Tc00.1047053506405.10 Phosphomannomutase-like protein, putative, Trypanosoma cruzi [Q4DEE6]

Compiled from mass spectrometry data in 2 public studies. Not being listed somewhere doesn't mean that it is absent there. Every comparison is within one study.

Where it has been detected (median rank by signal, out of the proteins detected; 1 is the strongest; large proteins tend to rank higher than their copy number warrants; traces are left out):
- trypomastigotes  #660 of 3400 (1 study)
- amastigotes  #840 of 4700 (1 study)
- epimastigotes  #1200 of 7500 (1 study)
- cultured cells  #840 of 1900 (1 study)